# GLYMA_18G138400 – Carbonic anhydrase, Glycine max

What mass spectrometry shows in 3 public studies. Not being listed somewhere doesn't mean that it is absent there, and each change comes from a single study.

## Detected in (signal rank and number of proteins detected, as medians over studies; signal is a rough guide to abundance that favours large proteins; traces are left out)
- leaf (Glycine max with Tetranychus urticae) — #140 of 840 (1 study)
- leaf — #820 of 4000 (2 studies, 130 to 1500)
- root — #2000 of 5500 (1 study)